# Peroxidase 42 (PER42), Arabidopsis thaliana

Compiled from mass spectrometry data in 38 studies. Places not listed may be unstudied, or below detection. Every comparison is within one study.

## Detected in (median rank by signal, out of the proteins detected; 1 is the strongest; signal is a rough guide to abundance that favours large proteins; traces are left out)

* leaf trichomes [rank 300 of 940 (1 study)]
* leaf epidermis [rank 830 of 3700 (1 study)]
* leaf epidermis (Arabidopsis thaliana with Fusarium graminearum) [rank 870 of 3600 (1 study)]
* rosette [rank 1300 of 4600 (2 studies, 810 to 1900)]
* leaf [rank 1200 of 2600 (9 studies, middle half 950 to 1400)]
* seedling [rank 2000 of 5000 (11 studies, middle half 1200 to 2700)]
* whole plant [rank 2300 of 4600 (5 studies, 890 to 3100)]
* shoot [rank 3000 of 5300 (2 studies, 1600 to 4300)]
* root [rank 3300 of 6200 (4 studies, 1500 to 4500)]
* seed [rank 5200 of 7800 (1 study)]

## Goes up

* iron deficiency vs control [rosette leaves of hydroponically grown Arabidopsis thaliana Col-0 plants]: 2× (n=4)
* simultaneous copper and iron deficiency vs control [rosette leaves of hydroponically grown Arabidopsis thaliana Col-0 plants]: 2.8× (n=4)
* 8 h high light vs normal light [leaves of 5-week-old Arabidopsis thaliana Col-0 plants]: 1.7× (n=4)
* 8 h high light vs normal light, in deg1 mutant [leaves of 5-week-old Arabidopsis thaliana Col-0 plants]: 2.5× (n=4)
* cold acclimation vs non-acclimated [apoplastic cell wall-associated proteins extracted with CaCl2 from rosettes of Arabidopsis thaliana accession Col-0]: 2.8× (n=4)
* cold acclimation vs non-acclimated [apoplastic cell wall-associated proteins extracted with CaCl2 from rosettes of Arabidopsis thaliana accession N14]: 8.5× (n=4)
* 90 min twilight vs 0 min twilight in wild type [rosettes of Arabidopsis thaliana Col-0 plants grown in 12 h light/12 h dark]: 1.6× (n=4)
* imbibed (48 h) vs after-ripened seeds, monosomal fraction [seeds of Arabidopsis thaliana accession Col-0]: 3.5× (n=3)
* imbibed (48 h) vs freshly harvested seeds, polysomal fraction [seeds of Arabidopsis thaliana accession Col-0]: 9.2× (n=3)
* 24 h white light vs 0 h (etiolated) [whole seedlings of Arabidopsis thaliana Col-0 grown 3 days in the dark]: 2× (n=3)
* 48 h white light vs 0 h (etiolated) [whole seedlings of Arabidopsis thaliana Col-0 grown 3 days in the dark]: 2.6× (n=3)
* 72 h white light vs 0 h (etiolated) [whole seedlings of Arabidopsis thaliana Col-0 grown 3 days in the dark]: 3.1× (n=3)
* 96 h white light vs 0 h (etiolated) [whole seedlings of Arabidopsis thaliana Col-0 grown 3 days in the dark]: 3.6× (n=3)
* proUBQ10::sfGFP-MfnG (OMY-producing) vs wild type [shoots of 14-day-old Arabidopsis thaliana seedlings grown on MS Gelzan plates]: 1.9× (n=3)
* carbon starvation vs control with carbon [Arabidopsis thaliana Col-0 plants]: 2.2× (n=4)
* nitrogen starvation vs control with nitrogen [Arabidopsis thaliana Col-0 plants]: 4.2× (n=4)
* nitrogen starvation vs control with nitrogen, in atg5 knockout [Arabidopsis thaliana plants]: 4.6× (n=4)
* nitrogen starvation vs control with nitrogen, in atg7 knockout [Arabidopsis thaliana plants]: 5.2× (n=4)
* nitrogen starvation vs control with nitrogen, in atg8 nine-gene mutant [Arabidopsis thaliana plants]: 4.9× (n=4)

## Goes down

* ciaf1-1 mutant vs wild type Col-0 [leaves of mature rosette of Arabidopsis thaliana]: 1.4× (n=2)
* cold (5 °C, 7 days) at low light vs 20 °C at standard light, both with dexamethasone [leaves of hydroponically grown Arabidopsis thaliana Col-0 wild-type plants]: 3×
* pNHP1 line vs wild type [leaves of 28-day-old Arabidopsis thaliana plants]: 2.2× (n=3)
* pNHP2 line vs wild type [leaves of 28-day-old Arabidopsis thaliana plants]: 2.5× (n=3)
* 300 mM mannitol vs control, 24 h [roots of Arabidopsis thaliana Col-0 seedlings]: 2.4× (n=4)
* lhy cca1 mutant vs wild type, both at 15 min twilight [rosettes of Arabidopsis thaliana Col-0 plants grown in 12 h light/12 h dark]: 1.7× (n=4)
* lhy cca1 mutant vs wild type, both at 60 min twilight [rosettes of Arabidopsis thaliana Col-0 plants grown in 12 h light/12 h dark]: 1.8× (n=4)
* lhy cca1 mutant vs wild type, both at 90 min twilight [rosettes of Arabidopsis thaliana Col-0 plants grown in 12 h light/12 h dark]: 1.7× (n=4)
* Cvi-0 vs Col-0, imbibed seeds, monosomal fraction [seeds of Arabidopsis thaliana accession Cvi-0 vs seeds of Arabidopsis thaliana accession Col-0]: 3.8× (n=3)
* Cvi-0 vs Col-0, imbibed seeds, polysomal fraction [seeds of Arabidopsis thaliana accession Cvi-0 vs seeds of Arabidopsis thaliana accession Col-0]: 4.1× (n=3)
* cycloheximide (24 h) vs no cycloheximide (24 h), wild type [15-day-old Arabidopsis thaliana Col-0 seedlings grown on MS agar with 1% sucrose]: quantified only in WT 24 h (n=5)
* carbon starvation vs control with carbon, in atg5 knockout [Arabidopsis thaliana plants]: quantified only in atg5 control (n=4)
* carbon starvation vs control with carbon, in atg7 knockout [Arabidopsis thaliana plants]: quantified only in atg7 control (n=4)
* carbon starvation vs control with carbon, in atg8 nine-gene mutant [Arabidopsis thaliana plants]: quantified only in atg8 control (n=4)